PIEZO1, Piezo-type mechanosensitive ion channel component, Canis lupus

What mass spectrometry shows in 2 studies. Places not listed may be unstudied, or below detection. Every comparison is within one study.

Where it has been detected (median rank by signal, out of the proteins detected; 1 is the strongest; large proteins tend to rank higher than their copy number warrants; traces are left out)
• endothelial colony-forming cells: rank 770 of 7200 (1 study)

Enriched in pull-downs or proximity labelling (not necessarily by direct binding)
• claudin 1 pull-down vs GFP alone — anti-GFP pull-downs from MDCK-C7 cells expressing tagged human claudins or GFP — quantified only in Claudin 1 (n=4)
• claudin 10b pull-down vs GFP alone — anti-GFP pull-downs from MDCK-C7 cells expressing tagged human claudins or GFP — quantified only in Claudin 10b (n=4)
• claudin 18.2 pull-down vs GFP alone — anti-GFP pull-downs from MDCK-C7 cells expressing tagged human claudins or GFP — 2.1× (n=4)
• claudin 5 pull-down vs GFP alone — anti-GFP pull-downs from MDCK-C7 cells expressing tagged human claudins or GFP — quantified only in Claudin 5 (n=4)